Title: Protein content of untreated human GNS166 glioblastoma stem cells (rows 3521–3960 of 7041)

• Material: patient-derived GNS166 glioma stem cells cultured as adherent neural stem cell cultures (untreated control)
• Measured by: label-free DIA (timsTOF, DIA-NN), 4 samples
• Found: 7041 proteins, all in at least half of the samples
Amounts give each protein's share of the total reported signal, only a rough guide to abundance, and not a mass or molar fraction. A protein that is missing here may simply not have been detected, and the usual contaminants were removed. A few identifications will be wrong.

• HOOK3 (Protein Hook homolog 3) — 45 ppm
• CXADR (Coxsackievirus and adenovirus receptor) — 45 ppm
• MARCKSL1 (MARCKS-related protein) — 45 ppm
• PIK3CD (Phosphatidylinositol 4,5-bisphosphate 3-kinase catalytic subunit delta isoform) — 45 ppm
• MPST (3-mercaptopyruvate sulfurtransferase) — 45 ppm
• COA1 (Cytochrome c oxidase assembly factor 1 homolog) — 45 ppm
• ARHGAP5 (Rho GTPase-activating protein 5) — 45 ppm
• DENND10 (DENN domain-containing protein 10) — 45 ppm
• BCKDHA (2-oxoisovalerate dehydrogenase subunit alpha, mitochondrial) — 45 ppm
• MICU2 (Calcium uptake protein 2, mitochondrial) — 45 ppm
• FAM114A2 (Protein FAM114A2) — 45 ppm
• GIGYF2 (GRB10-interacting GYF protein 2) — 45 ppm
• CEP41 (Centrosomal protein of 41 kDa) — 45 ppm
• PPP4R2 (Serine/threonine-protein phosphatase 4 regulatory subunit 2) — 45 ppm
• VIPAS39 (Spermatogenesis-defective protein 39 homolog) — 45 ppm
• SPEN (Msx2-interacting protein) — 45 ppm
• NEDD1 (Protein NEDD1) — 45 ppm
• USP13 (Ubiquitin carboxyl-terminal hydrolase 13) — 45 ppm
• GSDMD (Gasdermin-D) — 45 ppm
• ATG4A (Cysteine protease ATG4A) — 45 ppm
• NUDCD3 (NudC domain-containing protein 3) — 45 ppm
• VWA8 (von Willebrand factor A domain-containing protein 8) — 45 ppm
• HAX1 (HCLS1-associated protein X-1) — 45 ppm
• DRAP1 (Dr1-associated corepressor) — 45 ppm
• MAGED1 (Melanoma-associated antigen D1) — 45 ppm
• RAB12 (Ras-related protein Rab-12) — 45 ppm
• ZC3H4 (Zinc finger CCCH domain-containing protein 4) — 45 ppm
• BAZ2A (Bromodomain adjacent to zinc finger domain protein 2A) — 45 ppm
• FTSJ1 (tRNA (cytidine(32)/guanosine(34)-2'-O)-methyltransferase) — 45 ppm
• KCTD9 (BTB/POZ domain-containing protein KCTD9) — 45 ppm
• TP53BP1 (TP53-binding protein 1) — 44 ppm
• DUT (Deoxyuridine 5'-triphosphate nucleotidohydrolase, mitochondrial) — 44 ppm
• SHC1 (SHC-transforming protein 1) — 44 ppm
• CASKIN2 (Caskin-2) — 44 ppm
• ASL (Argininosuccinate lyase) — 44 ppm
• RTF1 (RNA polymerase-associated protein RTF1 homolog) — 44 ppm
• ELOVL1 (Very long chain fatty acid elongase 1) — 44 ppm
• DNAJC1 (DnaJ homolog subfamily C member 1) — 44 ppm
• KMT2D (Histone-lysine N-methyltransferase 2D) — 44 ppm
• HMGCR (3-hydroxy-3-methylglutaryl-coenzyme A reductase) — 44 ppm
• DDHD2 (Triacylglycerol hydrolase DDHD2) — 44 ppm
• ACAD11 (Acyl-CoA dehydrogenase family member 11) — 44 ppm
• ASCC2 (Activating signal cointegrator 1 complex subunit 2) — 44 ppm
• TMEM245 (Transmembrane protein 245) — 44 ppm
• COMMD4 (COMM domain-containing protein 4) — 44 ppm
• LSM2 (U6 snRNA-associated Sm-like protein LSm2) — 44 ppm
• HPS6 (BLOC-2 complex member HPS6) — 44 ppm
• EXOC2 (Exocyst complex component 2) — 44 ppm
• SRPX (Sushi repeat-containing protein SRPX) — 44 ppm
• GLDC (Glycine dehydrogenase (decarboxylating), mitochondrial) — 44 ppm
• CCNA2 (Cyclin-A2) — 44 ppm
• PARP14 (Protein mono-ADP-ribosyltransferase PARP14) — 44 ppm
• SSU72 (RNA polymerase II subunit A C-terminal domain phosphatase SSU72) — 44 ppm
• TMEM68 (DGAT1/2-independent enzyme synthesizing storage lipids) — 44 ppm
• SFSWAP (Splicing factor, suppressor of white-apricot homolog) — 44 ppm
• MGST1 (Microsomal glutathione S-transferase 1) — 44 ppm
• NUP58 (Nucleoporin p58/p45) — 44 ppm
• CGNL1 (Cingulin-like protein 1) — 44 ppm
• TMF1 (TATA element modulatory factor) — 44 ppm
• RBM6 (RNA-binding protein 6) — 44 ppm
• DCTN5 (Dynactin subunit 5) — 44 ppm
• MPHOSPH8 (M-phase phosphoprotein 8) — 44 ppm
• STUB1 (E3 ubiquitin-protein ligase CHIP) — 44 ppm
• LRRC8D (Volume-regulated anion channel subunit LRRC8D) — 44 ppm
• APBB2 (Amyloid beta precursor protein binding family B member 2) — 44 ppm
• TM7SF2 (Delta(14)-sterol reductase TM7SF2) — 44 ppm
• DHRS7B (Dehydrogenase/reductase SDR family member 7B) — 44 ppm
• MED27 (Mediator of RNA polymerase II transcription subunit 27) — 44 ppm
• SLC25A20 (Mitochondrial carnitine/acylcarnitine carrier protein) — 44 ppm
• ABCB6 (ATP-binding cassette sub-family B member 6) — 44 ppm
• MELK (Maternal embryonic leucine zipper kinase) — 44 ppm
• DCAF7 (DDB1- and CUL4-associated factor 7) — 44 ppm
• TMEM30A (Cell cycle control protein 50A) — 44 ppm
• MFSD10 (Major facilitator superfamily domain-containing protein 10) — 44 ppm
• L3HYPDH (Trans-3-hydroxy-L-proline dehydratase) — 44 ppm
• WASHC3 (WASH complex subunit 3) — 44 ppm
• CRYZL1 (Quinone oxidoreductase-like protein 1) — 44 ppm
• SCAF11 (Protein SCAF11) — 44 ppm
• MBOAT2 (Membrane-bound glycerophospholipid O-acyltransferase 2) — 44 ppm
• ADAM17 (Disintegrin and metalloproteinase domain-containing protein 17) — 44 ppm
• INPPL1 (Phosphatidylinositol 3,4,5-trisphosphate 5-phosphatase 2) — 44 ppm
• NPTN (Neuroplastin) — 44 ppm
• UCK2 (Uridine-cytidine kinase 2) — 43 ppm
• POU3F2 (POU domain, class 3, transcription factor 2) — 43 ppm
• KLHL4 (Kelch-like protein 4) — 43 ppm
• VPS39 (Vam6/Vps39-like protein) — 43 ppm
• MNAT1 (CDK-activating kinase assembly factor MAT1) — 43 ppm
• KAT7 (Histone acetyltransferase KAT7) — 43 ppm
• WDR45B (WD repeat domain phosphoinositide-interacting protein 3) — 43 ppm
• GTF2E1 (General transcription factor IIE subunit 1) — 43 ppm
• TRAPPC8 (Trafficking protein particle complex subunit 8) — 43 ppm
• ANAPC1 (Anaphase-promoting complex subunit 1) — 43 ppm
• SHCBP1 (SHC SH2 domain-binding protein 1) — 43 ppm
• EIPR1 (EARP and GARP complex-interacting protein 1) — 43 ppm
• TMEM40 (Transmembrane protein 40) — 43 ppm
• GOLPH3 (Golgi phosphoprotein 3) — 43 ppm
• PLCB3 (1-phosphatidylinositol 4,5-bisphosphate phosphodiesterase beta-3) — 43 ppm
• WDR12 (Ribosome biogenesis protein WDR12) — 43 ppm
• INTS10 (Integrator complex subunit 10) — 43 ppm
• KDM3A (Lysine-specific demethylase 3A) — 43 ppm
• DBT (Lipoamide acyltransferase component of branched-chain alpha-keto acid dehydrogenase complex, mitochondrial) — 43 ppm
• MRPS24 (Small ribosomal subunit protein uS3m) — 43 ppm
• MAP2K3 (Dual specificity mitogen-activated protein kinase kinase 3) — 43 ppm
• NEDD9 (Enhancer of filamentation 1) — 43 ppm
• RALGAPA2 (Ral GTPase-activating protein subunit alpha-2) — 43 ppm
• MAPKAPK5 (MAP kinase-activated protein kinase 5) — 43 ppm
• CCNB1 (G2/mitotic-specific cyclin-B1) — 43 ppm
• DPYD (Dihydropyrimidine dehydrogenase [NADP(+)]) — 43 ppm
• CDK5RAP1 (Mitochondrial tRNA methylthiotransferase CDK5RAP1) — 43 ppm
• HAUS6 (HAUS augmin-like complex subunit 6) — 43 ppm
• NIT1 (Deaminated glutathione amidase) — 43 ppm
• NDUFAF3 (NADH dehydrogenase [ubiquinone] 1 alpha subcomplex assembly factor 3) — 43 ppm
• TIMM8A (Mitochondrial import inner membrane translocase subunit Tim8 A) — 43 ppm
• SETD7 (Histone-lysine N-methyltransferase SETD7) — 43 ppm
• NR3C1 (Glucocorticoid receptor) — 43 ppm
• COQ6 (Ubiquinone biosynthesis monooxygenase COQ6, mitochondrial) — 43 ppm
• DTX2 (Probable E3 ubiquitin-protein ligase DTX2) — 43 ppm
• ZBED1 (E3 SUMO-protein ligase ZBED1) — 43 ppm
• VPS26B (Vacuolar protein sorting-associated protein 26B) — 43 ppm
• EXTL3 (Exostosin-like 3) — 43 ppm
• KDM4B (Lysine-specific demethylase 4B) — 43 ppm
• FDX1 (Adrenodoxin, mitochondrial) — 43 ppm
• NUSAP1 (Nucleolar and spindle-associated protein 1) — 43 ppm
• PRKAR2B (cAMP-dependent protein kinase type II-beta regulatory subunit) — 43 ppm
• TMEM263 (Transmembrane protein 263) — 43 ppm
• CIAO3 (Cytosolic iron-sulfur assembly component 3) — 43 ppm
• BRD4 (Bromodomain-containing protein 4) — 43 ppm
• YTHDF1 (YTH domain-containing family protein 1) — 43 ppm
• PRXL2B (Prostamide/prostaglandin F synthase) — 43 ppm
• GCAT (2-amino-3-ketobutyrate coenzyme A ligase, mitochondrial) — 43 ppm
• TMEM59 (Transmembrane protein 59) — 43 ppm
• CNOT7 (CCR4-NOT transcription complex subunit 7) — 43 ppm
• IPO13 (Importin-13) — 43 ppm
• MGAT2 (Alpha-1,6-mannosyl-glycoprotein 2-beta-N-acetylglucosaminyltransferase) — 43 ppm
• PKD2 (Polycystin-2) — 43 ppm
• B3GAT3 (Galactosylgalactosylxylosylprotein 3-beta-glucuronosyltransferase 3) — 43 ppm
• OSTF1 (Osteoclast-stimulating factor 1) — 43 ppm
• TRIM33 (E3 ubiquitin-protein ligase TRIM33) — 43 ppm
• DHTKD1 (2-oxoadipate dehydrogenase complex component E1) — 43 ppm
• CDC123 (Translation initiation factor eIF2 assembly protein) — 43 ppm
• LYPLA2 (Acyl-protein thioesterase 2) — 43 ppm
• GIT2 (ARF GTPase-activating protein GIT2) — 43 ppm
• DNAJC19 (Mitochondrial import inner membrane translocase subunit TIM14) — 43 ppm
• SLC35A4 (SLC35A4 upstream open reading frame protein) — 43 ppm
• ATAD2 (ATPase family AAA domain-containing protein 2) — 43 ppm
• PPIL4 (Peptidyl-prolyl cis-trans isomerase-like 4) — 43 ppm
• TFAP2C (Transcription factor AP-2 gamma) — 43 ppm
• TBC1D10B (TBC1 domain family member 10B) — 43 ppm
• TASP1 (Threonine aspartase 1) — 43 ppm
• NOP10 (H/ACA ribonucleoprotein complex subunit 3) — 43 ppm
• LMBR1 (Limb region 1 protein homolog) — 42 ppm
• WDR55 (WD repeat-containing protein 55) — 42 ppm
• CDK13 (Cyclin-dependent kinase 13) — 42 ppm
• ACBD3 (Golgi resident protein GCP60) — 42 ppm
• MAPKAPK2 (MAP kinase-activated protein kinase 2) — 42 ppm
• RNF170 (E3 ubiquitin-protein ligase RNF170) — 42 ppm
• HMBS (Porphobilinogen deaminase) — 42 ppm
• CD276 (CD276 antigen) — 42 ppm
• STK38 (Serine/threonine-protein kinase 38) — 42 ppm
• MAPK3 (Mitogen-activated protein kinase 3) — 42 ppm
• ZNF280C (Zinc finger protein 280C) — 42 ppm
• RBPJ (Recombining binding protein suppressor of hairless) — 42 ppm
• PPP1R2 (Protein phosphatase inhibitor 2) — 42 ppm
• FNDC3A (Fibronectin type-III domain-containing protein 3A) — 42 ppm
• LIPA (Lysosomal acid lipase/cholesteryl ester hydrolase) — 42 ppm
• COQ5 (2-methoxy-6-polyprenyl-1,4-benzoquinol methylase, mitochondrial) — 42 ppm
• UGT8 (2-hydroxyacylsphingosine 1-beta-galactosyltransferase) — 42 ppm
• ARHGEF12 (Rho guanine nucleotide exchange factor 12) — 42 ppm
• GTF2H2C (General transcription factor IIH subunit 2-like protein) — 42 ppm
• ALKBH2 (DNA oxidative demethylase ALKBH2) — 42 ppm
• C8orf82 (UPF0598 protein C8orf82) — 42 ppm
• DNTTIP1 (Deoxynucleotidyltransferase terminal-interacting protein 1) — 42 ppm
• DNAJC6 (Auxilin) — 42 ppm
• TTC27 (Tetratricopeptide repeat protein 27) — 42 ppm
• VAT1L (Synaptic vesicle membrane protein VAT-1 homolog-like) — 42 ppm
• RAF1 (RAF proto-oncogene serine/threonine-protein kinase) — 42 ppm
• UQCRB (Cytochrome b-c1 complex subunit 7) — 42 ppm
• LSM6 (U6 snRNA-associated Sm-like protein LSm6) — 42 ppm
• RABL3 (Rab-like protein 3) — 42 ppm
• NSD3 (Histone-lysine N-methyltransferase NSD3) — 42 ppm
• GGT7 (Glutathione hydrolase 7) — 42 ppm
• TBC1D9B (TBC1 domain family member 9B) — 42 ppm
• VPS36 (Vacuolar protein-sorting-associated protein 36) — 42 ppm
• PSME4 (Proteasome activator complex subunit 4) — 42 ppm
• GOLGA7 (Golgin subfamily A member 7) — 42 ppm
• MAD2L2 (Mitotic spindle assembly checkpoint protein MAD2B) — 42 ppm
• LDLRAP1 (Low density lipoprotein receptor adapter protein 1) — 42 ppm
• NFATC2IP (NFATC2-interacting protein) — 42 ppm
• PCDH17 (Protocadherin-17) — 42 ppm
• VPS11 (Vacuolar protein sorting-associated protein 11 homolog) — 42 ppm
• MRPL44 (Large ribosomal subunit protein mL44) — 42 ppm
• SRGAP1 (SLIT-ROBO Rho GTPase-activating protein 1) — 42 ppm
• NMD3 (60S ribosomal export protein NMD3) — 42 ppm
• IMPACT (Protein IMPACT) — 42 ppm
• BST2 (Bone marrow stromal antigen 2) — 42 ppm
• TIMMDC1 (Complex I assembly factor TIMMDC1, mitochondrial) — 42 ppm
• NOP16 (Nucleolar protein 16) — 42 ppm
• POLR1B (DNA-directed RNA polymerase I subunit RPA2) — 42 ppm
• LIN7C (Protein lin-7 homolog C) — 42 ppm
• ABCD1 (ATP-binding cassette sub-family D member 1) — 42 ppm
• TNFRSF12A (Tumor necrosis factor receptor superfamily member 12A) — 42 ppm
• PAXBP1 (PAX3- and PAX7-binding protein 1) — 42 ppm
• EPB41L1 (Band 4.1-like protein 1) — 42 ppm
• RUFY2 (RUN and FYVE domain-containing protein 2) — 42 ppm
• GINS3 (DNA replication complex GINS protein PSF3) — 41 ppm
• NFKB2 (Nuclear factor NF-kappa-B p100 subunit) — 41 ppm
• TMEM131 (Transmembrane protein 131) — 41 ppm
• POLR1E (DNA-directed RNA polymerase I subunit RPA49) — 41 ppm
• FYCO1 (FYVE and coiled-coil domain-containing protein 1) — 41 ppm
• INTS9 (Integrator complex subunit 9) — 41 ppm
• FASTKD2 (FAST kinase domain-containing protein 2, mitochondrial) — 41 ppm
• COX7A2 (Cytochrome c oxidase subunit 7A2, mitochondrial) — 41 ppm
• STX8 (Syntaxin-8) — 41 ppm
• ARHGAP23 (Rho GTPase-activating protein 23) — 41 ppm
• DDX28 (Probable ATP-dependent RNA helicase DDX28) — 41 ppm
• MRTFB (Myocardin-related transcription factor B) — 41 ppm
• DIP2B (Disco-interacting protein 2 homolog B) — 41 ppm
• LRRFIP1 (Leucine-rich repeat flightless-interacting protein 1) — 41 ppm
• CCND1 (G1/S-specific cyclin-D1) — 41 ppm
• NCBP3 (Nuclear cap-binding protein subunit 3) — 41 ppm
• HS2ST1 (Heparan sulfate 2-O-sulfotransferase 1) — 41 ppm
• NDOR1 (NADPH-dependent diflavin oxidoreductase 1) — 41 ppm
• SLC33A1 (Acetyl-coenzyme A transporter 1) — 41 ppm
• DHX57 (Putative ATP-dependent RNA helicase DHX57) — 41 ppm
• UBXN4 (UBX domain-containing protein 4) — 41 ppm
• DYRK1A (Dual specificity tyrosine-phosphorylation-regulated kinase 1A) — 41 ppm
• MT-CO3 (Cytochrome c oxidase subunit 3) — 41 ppm
• DYNLT3 (Dynein light chain Tctex-type 3) — 41 ppm
• ELOA (Elongin-A) — 41 ppm
• GABPA (GA-binding protein alpha chain) — 41 ppm
• BORCS5 (BLOC-1-related complex subunit 5) — 41 ppm
• PUDP (Pseudouridine-5'-phosphatase) — 41 ppm
• COG7 (Conserved oligomeric Golgi complex subunit 7) — 41 ppm
• RSRC2 (Arginine/serine-rich coiled-coil protein 2) — 41 ppm
• MPRIP (Myosin phosphatase Rho-interacting protein) — 41 ppm
• COQ8B (Atypical kinase COQ8B, mitochondrial) — 41 ppm
• MRPL40 (Large ribosomal subunit protein mL40) — 41 ppm
• CAV2 (Caveolin-2) — 41 ppm
• RAB23 (Ras-related protein Rab-23) — 41 ppm
• PGS1 (CDP-diacylglycerol--glycerol-3-phosphate 3-phosphatidyltransferase, mitochondrial) — 41 ppm
• EIF4E2 (Eukaryotic translation initiation factor 4E type 2) — 41 ppm
• SUPT3H (Transcription initiation protein SPT3 homolog) — 41 ppm
• OTUD6B (Deubiquitinase OTUD6B) — 41 ppm
• GPN3 (GPN-loop GTPase 3) — 41 ppm
• FZD7 (Frizzled-7) — 41 ppm
• CLCC1 (Chloride channel CLIC-like protein 1) — 41 ppm
• HYCC1 (Hyccin) — 41 ppm
• URB2 (Unhealthy ribosome biogenesis protein 2 homolog) — 41 ppm
• ARMC6 (Armadillo repeat-containing protein 6) — 41 ppm
• CHMP6 (Charged multivesicular body protein 6) — 41 ppm
• NAA20 (N-alpha-acetyltransferase 20) — 41 ppm
• DVL2 (Segment polarity protein dishevelled homolog DVL-2) — 41 ppm
• LENG8 (Leukocyte receptor cluster member 8) — 41 ppm
• PTRH2 (Peptidyl-tRNA hydrolase 2, mitochondrial) — 41 ppm
• UBAC2 (Ubiquitin-associated domain-containing protein 2) — 41 ppm
• ATR (Serine/threonine-protein kinase ATR) — 41 ppm
• FGFR3 (Fibroblast growth factor receptor 3) — 41 ppm
• PPP3R1 (Calcineurin subunit B type 1) — 41 ppm
• TTF2 (Transcription termination factor 2) — 41 ppm
• PCYOX1L (Prenylcysteine oxidase 1-like) — 41 ppm
• ITPRIP (Inositol 1,4,5-trisphosphate receptor-interacting protein) — 41 ppm
• COQ9 (Ubiquinone biosynthesis protein COQ9, mitochondrial) — 41 ppm
• MRC2 (C-type mannose receptor 2) — 41 ppm
• COX5B (Cytochrome c oxidase subunit 5B, mitochondrial) — 40 ppm
• SIL1 (Nucleotide exchange factor SIL1) — 40 ppm
• GLIPR1 (Glioma pathogenesis-related protein 1) — 40 ppm
• ARSB (Arylsulfatase B) — 40 ppm
• SCYL1 (N-terminal kinase-like protein) — 40 ppm
• KIF14 (Kinesin-like protein KIF14) — 40 ppm
• DROSHA (Ribonuclease 3) — 40 ppm
• UBP1 (Upstream-binding protein 1) — 40 ppm
• COPS7B (COP9 signalosome complex subunit 7b) — 40 ppm
• QNG1 (Queuosine 5'-phosphate N-glycosylase/hydrolase) — 40 ppm
• RNF214 (RING finger protein 214) — 40 ppm
• PTPRA (Receptor-type tyrosine-protein phosphatase alpha) — 40 ppm
• LCLAT1 (Lysocardiolipin acyltransferase 1) — 40 ppm
• MON1A (Vacuolar fusion protein MON1 homolog A) — 40 ppm
• TRIP4 (Activating signal cointegrator 1) — 40 ppm
• ARL8A (ADP-ribosylation factor-like protein 8A) — 40 ppm
• POGLUT3 (Protein O-glucosyltransferase 3) — 40 ppm
• GTF2H4 (General transcription factor IIH subunit 4) — 40 ppm
• SENP1 (Sentrin-specific protease 1) — 40 ppm
• NAGLU (Alpha-N-acetylglucosaminidase) — 40 ppm
• RCC1L (RCC1-like G exchanging factor-like protein) — 40 ppm
• NME3 (Nucleoside diphosphate kinase 3) — 40 ppm
• UBA7 (Ubiquitin-like modifier-activating enzyme 7) — 40 ppm
• NKRF (NF-kappa-B-repressing factor) — 40 ppm
• TDRD7 (Tudor domain-containing protein 7) — 40 ppm
• PRKD2 (Serine/threonine-protein kinase D2) — 40 ppm
• CEP78 (Centrosomal protein of 78 kDa) — 40 ppm
• ELP6 (Elongator complex protein 6) — 40 ppm
• SLBP (Histone RNA hairpin-binding protein) — 40 ppm
• KIF22 (Kinesin-like protein KIF22) — 40 ppm
• SV2A (Synaptic vesicle glycoprotein 2A) — 40 ppm
• SYNRG (Synergin gamma) — 40 ppm
• NMNAT1 (Nicotinamide/nicotinic acid mononucleotide adenylyltransferase 1) — 40 ppm
• DPM3 (Dolichol-phosphate mannosyltransferase subunit 3) — 40 ppm
• HSPA12A (Heat shock 70 kDa protein 12A) — 40 ppm
• WDR62 (WD repeat-containing protein 62) — 40 ppm
• MICA (MHC class I polypeptide-related sequence A) — 40 ppm
• KDM5C (Lysine-specific demethylase 5C) — 40 ppm
• DCUN1D5 (DCN1-like protein 5) — 40 ppm
• MRPS30 (Large ribosomal subunit protein mL65) — 40 ppm
• TACC3 (Transforming acidic coiled-coil-containing protein 3) — 40 ppm
• ZNF330 (Zinc finger protein 330) — 40 ppm
• FEZ2 (Fasciculation and elongation protein zeta-2) — 40 ppm
• POMK (Protein O-mannose kinase) — 40 ppm
• CMSS1 (Protein CMSS1) — 40 ppm
• NIP7 (60S ribosome subunit biogenesis protein NIP7 homolog) — 40 ppm
• POLR1A (DNA-directed RNA polymerase I subunit RPA1) — 40 ppm
• TPST2 (Protein-tyrosine sulfotransferase 2) — 40 ppm
• PHLDB1 (Pleckstrin homology-like domain family B member 1) — 40 ppm
• SPOUT1 (28S rRNA (uridine-N(3))-methyltransferase) — 40 ppm
• CNOT6L (CCR4-NOT transcription complex subunit 6-like) — 40 ppm
• MBD2 (Methyl-CpG-binding domain protein 2) — 40 ppm
• RIOK3 (Serine/threonine-protein kinase RIO3) — 40 ppm
• TPRKB (EKC/KEOPS complex subunit TPRKB) — 40 ppm
• SMYD3 (Histone-lysine N-methyltransferase SMYD3) — 40 ppm
• GABARAP (Gamma-aminobutyric acid receptor-associated protein) — 40 ppm
• AGPAT4 (1-acyl-sn-glycerol-3-phosphate acyltransferase delta) — 40 ppm
• MANEA (Glycoprotein endo-alpha-1,2-mannosidase) — 40 ppm
• AKT2 (RAC-beta serine/threonine-protein kinase) — 40 ppm
• NXN (Nucleoredoxin) — 40 ppm
• MTHFS (5-formyltetrahydrofolate cyclo-ligase) — 40 ppm
• NMT2 (Glycylpeptide N-tetradecanoyltransferase 2) — 40 ppm
• EHMT1 (Histone-lysine N-methyltransferase EHMT1) — 39 ppm
• NCBP2AS2 (Protein NCBP2AS2) — 39 ppm
• SENP3 (Sentrin-specific protease 3) — 39 ppm
• GPR89A/GPR89B (Golgi pH regulator A) — 39 ppm
• NEXN (Nexilin) — 39 ppm
• UBR2 (E3 ubiquitin-protein ligase UBR2) — 39 ppm
• ARHGEF40 (Rho guanine nucleotide exchange factor 40) — 39 ppm
• MFN1 (Mitofusin-1) — 39 ppm
• NMRAL1 (NmrA-like family domain-containing protein 1) — 39 ppm
• ARMC8 (Armadillo repeat-containing protein 8) — 39 ppm
• SLC38A1 (Sodium-coupled neutral amino acid symporter 1) — 39 ppm
• ANAPC5 (Anaphase-promoting complex subunit 5) — 39 ppm
• TUBGCP2 (Gamma-tubulin complex component 2) — 39 ppm
• CADM4 (Cell adhesion molecule 4) — 39 ppm
• CCDC50 (Coiled-coil domain-containing protein 50) — 39 ppm
• ZNF622 (Cytoplasmic 60S subunit biogenesis factor ZNF622) — 39 ppm
• CHMP4A (Charged multivesicular body protein 4a) — 39 ppm
• DERL2 (Derlin-2) — 39 ppm
• FNTB (Protein farnesyltransferase subunit beta) — 39 ppm
• FOCAD (Focadhesin) — 39 ppm
• PHKG2 (Phosphorylase b kinase gamma catalytic chain, liver/testis isoform) — 39 ppm
• SP100 (Nuclear autoantigen Sp-100) — 39 ppm
• SHPK (Sedoheptulokinase) — 39 ppm
• TFIP11 (Tuftelin-interacting protein 11) — 39 ppm
• HERC2 (E3 ubiquitin-protein ligase HERC2) — 39 ppm
• RANBP6 (Ran-binding protein 6) — 39 ppm
• ZC3H7A (Zinc finger CCCH domain-containing protein 7A) — 39 ppm
• TTI2 (TELO2-interacting protein 2) — 39 ppm
• STAMBP (STAM-binding protein) — 39 ppm
• ALG8 (Dolichyl pyrophosphate Glc1Man9GlcNAc2 alpha-1,3-glucosyltransferase) — 39 ppm
• SMNDC1 (Survival of motor neuron-related-splicing factor 30) — 39 ppm
• TAF7 (Transcription initiation factor TFIID subunit 7) — 39 ppm
• TMEM161B (Transmembrane protein 161B) — 39 ppm
• PTDSS2 (Phosphatidylserine synthase 2) — 39 ppm
• ERCC3 (General transcription and DNA repair factor IIH helicase/translocase subunit XPB) — 39 ppm
• KLHL22 (Kelch-like protein 22) — 39 ppm
• TTC19 (Tetratricopeptide repeat protein 19, mitochondrial) — 39 ppm
• PARN (Poly(A)-specific ribonuclease PARN) — 39 ppm
• TMEM209 (Transmembrane protein 209) — 39 ppm
• EXOC8 (Exocyst complex component 8) — 39 ppm
• SARAF (Store-operated calcium entry-associated regulatory factor) — 39 ppm
• NCOR1 (Nuclear receptor corepressor 1) — 39 ppm
• ZNF384 (Zinc finger protein 384) — 39 ppm
• AKAP1 (A-kinase anchor protein 1, mitochondrial) — 39 ppm
• PEX26 (Peroxisome assembly protein 26) — 39 ppm
• PARD3 (Partitioning defective 3 homolog) — 39 ppm
• PAXX (Protein PAXX) — 39 ppm
• RNF25 (E3 ubiquitin-protein ligase RNF25) — 39 ppm
• SMG5 (Nonsense-mediated mRNA decay factor SMG5) — 39 ppm
• CSTF2 (Cleavage stimulation factor subunit 2) — 39 ppm
• PACC1 (Proton-activated chloride channel) — 39 ppm
• NARS2 (Asparaginyl-tRNA synthetase) — 39 ppm
• STARD13 (StAR-related lipid transfer protein 13) — 39 ppm
• ARHGAP12 (Rho GTPase-activating protein 12) — 39 ppm
• NDC1 (Nucleoporin NDC1) — 39 ppm
• SLC5A6 (Sodium-dependent multivitamin transporter) — 39 ppm
• LIMD1 (LIM domain-containing protein 1) — 39 ppm
• ZFP36L1 (mRNA decay activator protein ZFP36L1) — 39 ppm
• FANCD2 (Fanconi anemia group D2 protein) — 39 ppm
• PTGR3 (Prostaglandin reductase 3) — 39 ppm
• TAF6L (TAF6-like RNA polymerase II p300/CBP-associated factor-associated factor 65 kDa subunit 6L) — 39 ppm
• ZMYM4 (Zinc finger MYM-type protein 4) — 39 ppm
• SCG2 (Secretogranin-2) — 39 ppm
• TIA1 (Cytotoxic granule associated RNA binding protein TIA1) — 39 ppm
• TEFM (Transcription elongation factor, mitochondrial) — 39 ppm
• ACOX3 (Peroxisomal acyl-coenzyme A oxidase 3) — 39 ppm
• WAPL (Wings apart-like protein homolog) — 38 ppm
• PRCC (Proline-rich protein PRCC) — 38 ppm
• FBXO9 (F-box only protein 9) — 38 ppm
• SFN (14-3-3 protein sigma) — 38 ppm
• SURF1 (Surfeit locus protein 1) — 38 ppm
• BRI3BP (BRI3-binding protein) — 38 ppm
• PIK3R4 (Phosphoinositide 3-kinase regulatory subunit 4) — 38 ppm
• NFIC (Nuclear factor 1 C-type) — 38 ppm
• B3GLCT (Beta-1,3-glucosyltransferase) — 38 ppm
• NEPRO (Nucleolus and neural progenitor protein) — 38 ppm
• CHUK (Inhibitor of nuclear factor kappa-B kinase subunit alpha) — 38 ppm
• ITPKA (Inositol-trisphosphate 3-kinase A) — 38 ppm
• USP28 (Ubiquitin carboxyl-terminal hydrolase 28) — 38 ppm
• C17orf75 (Protein Njmu-R1) — 38 ppm
• CHEK1 (Serine/threonine-protein kinase Chk1) — 38 ppm
• RBFA (Putative ribosome-binding factor A, mitochondrial) — 38 ppm
• RFX3 (Transcription factor RFX3) — 38 ppm
• RMND1 (Required for meiotic nuclear division protein 1 homolog) — 38 ppm
• CLCN3 (H(+)/Cl(-) exchange transporter 3) — 38 ppm
• PHF14 (PHD finger protein 14) — 38 ppm
• ARHGAP21 (Rho GTPase-activating protein 21) — 38 ppm
• MED20 (Mediator of RNA polymerase II transcription subunit 20) — 38 ppm
• NECAP1 (Adaptin ear-binding coat-associated protein 1) — 38 ppm
• APLP2 (Amyloid beta precursor like protein 2) — 38 ppm
• HAUS5 (HAUS augmin-like complex subunit 5) — 38 ppm
• URGCP (Up-regulator of cell proliferation) — 38 ppm
• MKLN1 (Muskelin) — 38 ppm
• EXOC6 (Exocyst complex component 6) — 38 ppm
• RAB43 (Ras-related protein Rab-43) — 38 ppm
• DDX55 (ATP-dependent RNA helicase DDX55) — 38 ppm
• IFT56 (Intraflagellar transport protein 56) — 38 ppm
• KIDINS220 (Kinase D-interacting substrate of 220 kDa) — 38 ppm
• ECD (Protein ecdysoneless homolog) — 38 ppm
• PLEKHA2 (Pleckstrin homology domain-containing family A member 2) — 38 ppm
• GLT8D1 (Glycosyltransferase 8 domain-containing protein 1) — 38 ppm
• CDC40 (Pre-mRNA-processing factor 17) — 38 ppm
• WDR7 (WD repeat-containing protein 7) — 38 ppm
• VPS18 (Vacuolar protein sorting-associated protein 18 homolog) — 38 ppm
• MTIF2 (Translation initiation factor IF-2, mitochondrial) — 38 ppm
• MED12 (Mediator of RNA polymerase II transcription subunit 12) — 38 ppm
• SMAD5 (Mothers against decapentaplegic homolog 5) — 38 ppm
• MARS2 (Methionine--tRNA ligase, mitochondrial) — 38 ppm
• SLC44A2 (Choline transporter-like protein 2) — 38 ppm
• CHTF18 (Chromosome transmission fidelity protein 18 homolog) — 38 ppm
• NUB1 (NEDD8 ultimate buster 1) — 38 ppm
• WDFY1 (WD repeat and FYVE domain-containing protein 1) — 38 ppm
• LYST (Lysosomal-trafficking regulator) — 38 ppm
• CLIP2 (CAP-Gly domain-containing linker protein 2) — 38 ppm
• GNPNAT1 (Glucosamine 6-phosphate N-acetyltransferase) — 38 ppm